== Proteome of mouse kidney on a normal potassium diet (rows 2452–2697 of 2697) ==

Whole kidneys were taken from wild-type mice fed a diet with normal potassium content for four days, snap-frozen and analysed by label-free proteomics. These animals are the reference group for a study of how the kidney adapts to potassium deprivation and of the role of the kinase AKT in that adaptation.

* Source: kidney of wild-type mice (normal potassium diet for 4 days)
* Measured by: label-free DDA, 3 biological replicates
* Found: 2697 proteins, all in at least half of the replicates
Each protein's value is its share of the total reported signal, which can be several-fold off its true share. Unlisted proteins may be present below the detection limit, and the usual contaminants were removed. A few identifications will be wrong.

rank,gene name,name,amount (ppm)
2452,Mrps6,Small ribosomal subunit protein bS6m,3.5
2453,Emc10,ER membrane protein complex subunit 10,3.5
2454,Sptb,"Spectrin beta chain, erythrocytic",3.5
2455,Pex16,Peroxisomal membrane protein PEX16,3.5
2456,Mrpl21,Large ribosomal subunit protein bL21m,3.5
2457,Timm8b,Mitochondrial import inner membrane translocase subunit Tim8 B,3.5
2458,Myh14,Myosin-14,3.5
2459,Safb,Scaffold attachment factor B1,3.5
2460,Usp24,Ubiquitin carboxyl-terminal hydrolase 24,3.5
2461,Commd4,COMM domain-containing protein 4,3.5
2462,Sec63,Translocation protein SEC63 homolog,3.5
2463,RtcA,RNA 3'-terminal phosphate cyclase,3.5
2464,Fermt1,Fermitin family homolog 1,3.5
2465,Hspbp1,Hsp70-binding protein 1,3.4
2466,Naa25,"N-alpha-acetyltransferase 25, NatB auxiliary subunit",3.4
2467,Efhd2/Efhd1,EF-hand domain-containing protein D2,3.4
2468,Lamb1,Laminin subunit beta-1,3.4
2469,Clip1,CAP-Gly domain-containing linker protein 1,3.4
2470,Marchf5,E3 ubiquitin-protein ligase MARCHF5,3.4
2471,Rab22a,Ras-related protein Rab-22A,3.4
2472,Mgll,Monoglyceride lipase,3.4
2473,Sap18,Histone deacetylase complex subunit SAP18,3.4
2474,Mtfp1,Mitochondrial fission process protein 1,3.4
2475,Pi4ka,Phosphatidylinositol 4-kinase alpha,3.3
2476,S100a1,Protein S100-A1,3.3
2477,Osbpl1a,Oxysterol-binding protein-related protein 1,3.3
2478,Rai14,Ankycorbin,3.3
2479,Akt2,RAC-beta serine/threonine-protein kinase,3.3
2480,Mtor,Serine/threonine-protein kinase mTOR,3.3
2481,Pds5b,Sister chromatid cohesion protein PDS5 homolog B,3.3
2482,Rufy3,Protein RUFY3,3.3
2483,Mup17,Major urinary protein 17,3.3
2484,Exoc2,Exocyst complex component 2,3.3
2485,Agrn,Agrin,3.2
2486,Scarb2,Lysosome membrane protein 2,3.2
2487,Ptpra,Receptor-type tyrosine-protein phosphatase alpha,3.2
2488,Vps35l,VPS35 endosomal protein-sorting factor-like,3.2
2489,Dkc1,H/ACA ribonucleoprotein complex subunit DKC1,3.2
2490,Ddo,D-aspartate oxidase,3.2
2491,Tbrg4,FAST kinase domain-containing protein 4,3.1
2492,Psip1,PC4 and SFRS1-interacting protein,3.1
2493,Efr3a,Protein EFR3 homolog A,3.1
2494,Trappc6b,Trafficking protein particle complex subunit 6B,3.1
2495,Lonp2,"Lon protease homolog 2, peroxisomal",3.1
2496,Rangap1,Ran GTPase-activating protein 1,3.1
2497,Mrpl19,Large ribosomal subunit protein bL19m,3.1
2498,Ablim1,Actin-binding LIM protein 1,3.1
2499,Ralgapb,Ral GTPase-activating protein subunit beta,3.1
2500,Ccar1,Cell division cycle and apoptosis regulator protein 1,3.1
2501,Itih1,Inter-alpha-trypsin inhibitor heavy chain H1,3
2502,Ube2k,Ubiquitin-conjugating enzyme E2 K,3
2503,Hook3,Protein Hook homolog 3,3
2504,Mapk3,Mitogen-activated protein kinase 3,3
2505,Prpsap2,Phosphoribosyl pyrophosphate synthase-associated protein 2,3
2506,Arhgef2,Rho guanine nucleotide exchange factor 2,3
2507,Inpp5f,Phosphatidylinositide phosphatase SAC2,2.9
2508,Vkorc1l1,Vitamin K epoxide reductase complex subunit 1-like protein 1,2.9
2509,Itih3,Inter-alpha-trypsin inhibitor heavy chain H3,2.9
2510,Slc5a3,Sodium/myo-inositol cotransporter,2.9
2511,Fbln1,Fibulin-1,2.9
2512,Abhd3,Phospholipase ABHD3,2.9
2513,Dynlrb1,Dynein light chain roadblock-type 1,2.8
2514,Mrpl44,Large ribosomal subunit protein mL44,2.8
2515,Pawr,PRKC apoptosis WT1 regulator protein,2.8
2516,Map2k3,Dual specificity mitogen-activated protein kinase kinase 3,2.8
2517,Ddrgk1,DDRGK domain-containing protein 1,2.8
2518,Ccdc22,Coiled-coil domain-containing protein 22,2.8
2519,Igf2r,Cation-independent mannose-6-phosphate receptor,2.8
2520,Spta1,"Spectrin alpha chain, erythrocytic 1",2.8
2521,Sh3gl1,Endophilin-A2,2.8
2522,Golph3,Golgi phosphoprotein 3,2.7
2523,Uba6,Ubiquitin-like modifier-activating enzyme 6,2.7
2524,Nub1,NEDD8 ultimate buster 1,2.7
2525,Trappc5,Trafficking protein particle complex subunit 5,2.7
2526,Slc29a1,Equilibrative nucleoside transporter 1,2.7
2527,Pptc7,Protein phosphatase PTC7 homolog,2.7
2528,Baiap2l2,BAR/IMD domain-containing adapter protein 2-like 2,2.6
2529,Esyt1,Extended synaptotagmin-1,2.6
2530,Pacsin3,Protein kinase C and casein kinase II substrate protein 3,2.6
2531,Fnbp1,Formin-binding protein 1,2.6
2532,Sun2,SUN domain-containing protein 2,2.6
2533,Mttp,Microsomal triglyceride transfer protein large subunit,2.6
2534,Mboat7,Membrane-bound acylglycerophosphatidylinositol O-acyltransferase MBOAT7,2.6
2535,Rufy1,RUN and FYVE domain-containing protein 1,2.6
2536,Dock1,Dedicator of cytokinesis protein 1,2.6
2537,Ktn1,Kinectin,2.6
2538,Map7,Ensconsin,2.6
2539,Dcakd,Dephospho-CoA kinase domain-containing protein,2.5
2540,Far1,Fatty acyl-CoA reductase 1,2.5
2541,Mien1,Migration and invasion enhancer 1,2.5
2542,Dtd2,D-aminoacyl-tRNA deacylase 2,2.4
2543,Sorbs3,Vinexin,2.4
2544,Ufl1,E3 UFM1-protein ligase 1,2.4
2545,Eps8,Epidermal growth factor receptor kinase substrate 8,2.4
2546,Fadd,FAS-associated death domain protein,2.4
2547,Ptpn6,Tyrosine-protein phosphatase non-receptor type 6,2.4
2548,Wdr11,WD repeat-containing protein 11,2.3
2549,Hpn,Serine protease hepsin,2.3
2550,Dpys,Dihydropyrimidinase,2.3
2551,Zc3h15,Zinc finger CCCH domain-containing protein 15,2.3
2552,Slc35d1,Nucleotide sugar transporter SLC35D1,2.3
2553,Trmu,Mitochondrial tRNA-specific 2-thiouridylase 1,2.3
2554,Nup155,Nuclear pore complex protein Nup155,2.2
2555,Atl2,Atlastin-2,2.2
2556,Mrc2,C-type mannose receptor 2,2.2
2557,Inpp5b,"Type II inositol 1,4,5-trisphosphate 5-phosphatase",2.2
2558,Dctn3,Dynactin subunit 3,2.2
2559,P3h1,Prolyl 3-hydroxylase 1,2.2
2560,Mrps16,Small ribosomal subunit protein bS16m,2.2
2561,Cnot1,CCR4-NOT transcription complex subunit 1,2.1
2562,Gga1,ADP-ribosylation factor-binding protein GGA1,2.1
2563,Relch,RAB11-binding protein RELCH,2.1
2564,Rock2,Rho-associated protein kinase 2,2.1
2565,Trappc9,Trafficking protein particle complex subunit 9,2.1
2566,Mpp7,MAGUK p55 subfamily member 7,2.1
2567,Mmrn2,Multimerin-2,2.1
2568,Hmox2,Heme oxygenase 2,2.1
2569,Wasl,Actin nucleation-promoting factor WASL,2
2570,Dysf,Dysferlin,2
2571,Sec24a,Protein transport protein Sec24A,2
2572,Bsdc1,BSD domain-containing protein 1,2
2573,Mrps28,Small ribosomal subunit protein bS1m,2
2574,Atg3,Ubiquitin-like-conjugating enzyme ATG3,2
2575,Nsun2,RNA cytosine C(5)-methyltransferase NSUN2,2
2576,Casp8,Caspase-8,1.9
2577,Vps53,Vacuolar protein sorting-associated protein 53 homolog,1.9
2578,Ap2a1,AP-2 complex subunit alpha-1,1.9
2579,Ckap4,Cytoskeleton-associated protein 4,1.9
2580,Kdelr2,ER lumen protein-retaining receptor 2,1.9
2581,Serpinf1,Pigment epithelium-derived factor,1.9
2582,Nasp,Nuclear autoantigenic sperm protein,1.9
2583,Pycard,Apoptosis-associated speck-like protein containing a CARD,1.9
2584,Kif21a,Kinesin-like protein KIF21A,1.9
2585,Ppp1r21,Protein phosphatase 1 regulatory subunit 21,1.9
2586,Sf3a1,Splicing factor 3A subunit 1,1.9
2587,Vps33b,Vacuolar protein sorting-associated protein 33B,1.8
2588,Trim56,E3 ubiquitin-protein ligase TRIM56,1.8
2589,Mocs1,Molybdenum cofactor biosynthesis protein 1,1.8
2590,Igbp1/Igbp1b,Immunoglobulin-binding protein 1,1.7
2591,Vps26c,Vacuolar protein sorting-associated protein 26C,1.7
2592,Ecpas,Proteasome adapter and scaffold protein ECM29,1.7
2593,Pigs,GPI-anchor transamidase component PIGS,1.7
2594,Bag2,BAG family molecular chaperone regulator 2,1.7
2595,Stx16,Syntaxin-16,1.7
2596,Mfsd1,Lysosomal dipeptide transporter MFSD1,1.7
2597,Pde4c,"3',5'-cyclic-AMP phosphodiesterase 4C",1.7
2598,Exoc5,Exocyst complex component 5,1.7
2599,Flad1,FAD synthase,1.7
2600,Plxdc2,Plexin domain-containing protein 2,1.7
2601,Agt,Angiotensinogen,1.6
2602,Exoc1,Exocyst complex component 1,1.6
2603,Cttn,Src substrate cortactin,1.6
2604,Ankib1,Ankyrin repeat and IBR domain-containing protein 1,1.6
2605,Ranbp3,Ran-binding protein 3,1.5
2606,Lcn2,Neutrophil gelatinase-associated lipocalin,1.5
2607,Sae1,SUMO-activating enzyme subunit 1,1.5
2608,Slc26a4,Pendrin,1.5
2609,Clptm1,Putative lipid scramblase CLPTM1,1.5
2610,Dock8,Dedicator of cytokinesis protein 8,1.4
2611,App,Amyloid-beta precursor protein,1.4
2612,Cpsf6,Cleavage and polyadenylation specificity factor subunit 6,1.4
2613,Thoc2,THO complex subunit 2,1.4
2614,Dmxl1,DmX-like protein 1,1.4
2615,Tnpo3,Transportin-3,1.4
2616,Ghdc,GH3 domain-containing protein,1.4
2617,Adss1,Adenylosuccinate synthetase isozyme 1,1.4
2618,Trappc11,Trafficking protein particle complex subunit 11,1.3
2619,Washc5,WASH complex subunit 5,1.3
2620,Tysnd1,Peroxisomal leader peptide-processing protease,1.3
2621,Septin4,Septin-4,1.3
2622,Ermp1,Endoplasmic reticulum metallopeptidase 1,1.3
2623,Tmem229a,Transmembrane protein 229A,1.3
2624,Diaph1,Protein diaphanous homolog 1,1.3
2625,Rnf213,E3 ubiquitin-protein ligase RNF213,1.3
2626,Myof,Myoferlin,1.3
2627,Ctnnal1,Alpha-catulin,1.3
2628,Ptgs1,Prostaglandin G/H synthase 1,1.3
2629,Afm,Afamin,1.3
2630,Gnpat,Dihydroxyacetone phosphate acyltransferase,1.2
2631,Thop1,Thimet oligopeptidase,1.2
2632,Myo19,Unconventional myosin-XIX,1.2
2633,Mrpl23,Large ribosomal subunit protein uL23m,1.2
2634,Golga2,Golgin subfamily A member 2,1.2
2635,Dpp9,Dipeptidyl peptidase 9,1.2
2636,Thbs1,Thrombospondin-1,1.2
2637,Tiprl,TIP41-like protein,1.1
2638,Psmg1,Proteasome assembly chaperone 1,1.1
2639,Xrcc5,X-ray repair cross-complementing protein 5,1.1
2640,Qsox1,Sulfhydryl oxidase 1,1.1
2641,Erbin,Erbin,1.1
2642,Pex6,Peroxisomal ATPase PEX6,1.1
2643,Mms19,MMS19 nucleotide excision repair protein homolog,1.1
2644,Trip12,E3 ubiquitin-protein ligase TRIP12,1.1
2645,Nphs2,Podocin,1
2646,Itpr2,"Inositol 1,4,5-trisphosphate-gated calcium channel ITPR2",1
2647,Enpp6,Glycerophosphocholine cholinephosphodiesterase ENPP6,1
2648,Cyp2s1,Cytochrome P450 2S1,0.99
2649,Edc4,Enhancer of mRNA-decapping protein 4,0.99
2650,Pals1,Protein PALS1,0.99
2651,C5,Complement C5,0.97
2652,Ctbs,Di-N-acetylchitobiase,0.96
2653,Vps16,Vacuolar protein sorting-associated protein 16 homolog,0.95
2654,Parvb,Beta-parvin,0.94
2655,Arhgap5,Rho GTPase-activating protein 5,0.93
2656,Stk39,STE20/SPS1-related proline-alanine-rich protein kinase,0.92
2657,Nup133,Nuclear pore complex protein Nup133,0.91
2658,Ubr1,E3 ubiquitin-protein ligase UBR1,0.89
2659,Eif2b1,Translation initiation factor eIF2B subunit alpha,0.85
2660,Htt,Huntingtin,0.85
2661,Selenop,Selenoprotein P,0.81
2662,Sema4d,Semaphorin-4D,0.8
2663,Tnpo2,Transportin-2,0.73
2664,Dynlt1,Dynein light chain Tctex-type 1,0.73
2665,Tbc1d9b,TBC1 domain family member 9B,0.68
2666,Ctps1,CTP synthase 1,0.68
2667,Ubap2l,Ubiquitin-associated protein 2-like,0.64
2668,Ptpn23,Tyrosine-protein phosphatase non-receptor type 23,0.61
2669,Birc6,Dual E2 ubiquitin-conjugating enzyme/E3 ubiquitin-protein ligase BIRC6,0.59
2670,Selenoo,"Protein adenylyltransferase SelO, mitochondrial",0.57
2671,P4ha1,Prolyl 4-hydroxylase subunit alpha-1,0.56
2672,Ttc7a,Tetratricopeptide repeat protein 7A,0.56
2673,Heatr5b,HEAT repeat-containing protein 5B,0.55
2674,Rraga/Rragb,Ras-related GTP-binding protein A,0.55
2675,Xpo7,Exportin-7,0.54
2676,Ftcd,Formimidoyltransferase-cyclodeaminase,0.52
2677,Lipe,Hormone-sensitive lipase,0.49
2678,Heatr5a,HEAT repeat-containing protein 5A,0.47
2679,Mrpl1,Large ribosomal subunit protein uL1m,0.47
2680,Flii,Protein flightless-1 homolog,0.42
2681,Ndufaf6,"NADH dehydrogenase (ubiquinone) complex I, assembly factor 6",0.42
2682,Lrrk2,Leucine-rich repeat serine/threonine-protein kinase 2,0.41
2683,Elovl1,Very long chain fatty acid elongase 1,0.41
2684,Ipo4,Importin-4,0.37
2685,Adpgk,ADP-dependent glucokinase,0.36
2686,Hexa,Beta-hexosaminidase subunit alpha,0.36
2687,Ipo9,Importin-9,0.34
2688,Nup93,Nuclear pore complex protein Nup93,0.28
2689,Ube4b,Ubiquitin conjugation factor E4 B,0.27
2690,Pnpla7,Patatin-like phospholipase domain-containing protein 7,0.24
2691,Vps51,Vacuolar protein sorting-associated protein 51 homolog,0.23
2692,Psme4,Proteasome activator complex subunit 4,0.23
2693,Slc39a7,Zinc transporter SLC39A7,0.22
2694,Ipo11,Importin-11,0.19
2695,Nup85,Nuclear pore complex protein Nup85,0.19
2696,S100a13,Protein S100-A13,0.17
2697,Tmem135,Transmembrane protein 135,0.15